Title: CHLRE_03g191050v5 – GTP-binding nuclear protein in Chlamydomonas reinhardtii

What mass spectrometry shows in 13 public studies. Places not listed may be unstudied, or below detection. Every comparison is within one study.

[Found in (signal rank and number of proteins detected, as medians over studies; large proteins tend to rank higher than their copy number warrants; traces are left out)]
  cultured cells — no. 260 of 2600 (11 studies, middle half 220 to 350)

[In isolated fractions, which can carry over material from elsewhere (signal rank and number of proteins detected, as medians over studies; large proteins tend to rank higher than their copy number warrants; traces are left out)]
  cultured cells, membranes — no. 280 of 1800 (1 study)
  cultured cells, thylakoids — no. 430 of 2200 (1 study)